## Chlamydomonas reinhardtii RCK C-terminal domain-containing protein (CHLRE_10g445050v5)

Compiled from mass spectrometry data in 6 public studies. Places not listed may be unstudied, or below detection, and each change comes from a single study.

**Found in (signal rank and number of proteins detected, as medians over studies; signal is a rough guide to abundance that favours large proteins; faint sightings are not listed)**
- cultured cells — #1500 of 3400 (5 studies, 720 to 3000)

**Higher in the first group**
- CP12 deletion vs wild type, at high CO2 — Chlamydomonas reinhardtii CC-4349 cells grown photoautotrophically — 4x (n=6)

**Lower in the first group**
- very low CO2 (24 h) vs high CO2, in CP12 deletion mutant — Chlamydomonas reinhardtii CC-4349 cells grown photoautotrophically — 4x (n=6)